== BT_1037 Concanavalin A-like lectin/glucanase in Bacteroides thetaiotaomicron [Q8A8Y0] ==

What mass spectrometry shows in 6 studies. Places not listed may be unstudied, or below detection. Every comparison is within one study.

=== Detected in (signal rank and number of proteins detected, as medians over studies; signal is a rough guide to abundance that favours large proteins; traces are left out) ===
- cultured cells — rank 710 of 1800 (2 studies, 660 to 760)
- cultured cells (Bacteroides thetaiotaomicron with Agathobacter rectalis) — rank 1300 of 2000 (1 study)

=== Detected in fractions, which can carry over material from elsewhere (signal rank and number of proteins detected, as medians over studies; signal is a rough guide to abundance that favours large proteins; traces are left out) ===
- cultured cells, outer membrane vesicles — rank 86 of 760 (1 study)
- cultured cells, membranes — rank 480 of 3200 (1 study)

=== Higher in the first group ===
- Bacteroides thetaiotaomicron VPI-5482 cultures in minimal medium | egg-white protein vs glucose as sole carbon source | quantified only in Egg white (n=3)
- Bacteroides thetaiotaomicron VPI-5482 cultures in minimal medium | mucin vs glucose as sole carbon source | quantified only in Mucin (n=3)
- Bacteroides thetaiotaomicron VPI-5482 cultures in minimal medium | soy protein vs glucose as sole carbon source | quantified only in Soy protein (n=3)
- Bacteroides thetaiotaomicron VPI-5482 cultures in minimal medium | egg-white protein vs yeast protein as sole carbon source | quantified only in Egg white (n=4)
- Bacteroides thetaiotaomicron grown anaerobically in mGAM medium | co-culture with Agathobacter rectalis vs mono-culture | 1.6× (n=4)
- whole cells of Bacteroides thetaiotaomicron VPI-5482 | rokA deletion in ppGpp0 background vs ppGpp0 alone | 1.5× (n=6)

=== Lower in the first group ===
- whole cells of Bacteroides thetaiotaomicron VPI-5482 | BT1221 (G6PDH) deletion vs wild type | 4.5× (n=6)